== NECAP2 – NECAP endocytosis associated 2, Chlorocebus sabaeus ==

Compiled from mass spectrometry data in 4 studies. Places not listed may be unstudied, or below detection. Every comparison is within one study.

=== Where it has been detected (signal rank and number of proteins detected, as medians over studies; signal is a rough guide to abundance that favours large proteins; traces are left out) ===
COS-7 cells	rank 1900 of 7900 (1 study)
Vero E6 cells	rank 2300 of 6100 (1 study)
Vero E6 cells (Chlorocebus sabaeus with Severe acute respiratory syndrome coronavirus 2)	rank 2700 of 4400 (3 studies, 2300 to 3100)